## Danio rerio emg1 (18S rRNA (pseudouridine(1248)-N1)-methyltransferase)

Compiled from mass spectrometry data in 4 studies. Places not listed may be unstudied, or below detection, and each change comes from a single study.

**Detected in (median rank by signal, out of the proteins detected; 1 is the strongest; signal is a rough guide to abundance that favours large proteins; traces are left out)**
  embryo	no. 2500 of 7700 (1 study)
  larval trunk	no. 2800 of 5700 (1 study)
  PAC2 cells	no. 3200 of 6400 (1 study)
  larva	no. 3600 of 6000 (1 study)

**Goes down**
  zebrafish PAC2 embryonic cell line cultured cells | day 14 (stationary phase) vs day 8 (exponential phase) | 2.7x (n=4)
  zebrafish PAC2 embryonic cell line cultured cells | day 28 (late stationary phase) vs day 4 (early exponential phase) | 2.1x (n=3)